**5572652 Protein sly1 homolog in Aedes aegypti**

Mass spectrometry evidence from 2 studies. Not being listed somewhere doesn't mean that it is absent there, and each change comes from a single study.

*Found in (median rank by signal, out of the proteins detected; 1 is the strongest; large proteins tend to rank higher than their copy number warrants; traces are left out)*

• testis (Aedes aegypti with Wolbachia pipientis) [no. 1200 of 2400 (1 study)]
• midgut [no. 1400 of 2900 (1 study)]

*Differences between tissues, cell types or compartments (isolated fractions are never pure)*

• Aedes aegypti; early embryo vs testis: quantified only in testis (n=3)